Trypanosoma cruzi Tc00.1047053506221.50, Coatomer subunit epsilon [Q4D8N0]

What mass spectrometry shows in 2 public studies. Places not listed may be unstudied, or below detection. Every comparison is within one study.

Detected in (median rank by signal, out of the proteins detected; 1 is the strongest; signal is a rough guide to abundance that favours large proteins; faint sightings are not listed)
- epimastigotes  #1200 of 7500 (1 study)
- amastigotes  #1000 of 4700 (1 study)
- cultured cells  #720 of 1900 (1 study)
- trypomastigotes  #1000 of 3400 (1 study)
- cultured cells  #800 of 1900 (1 study)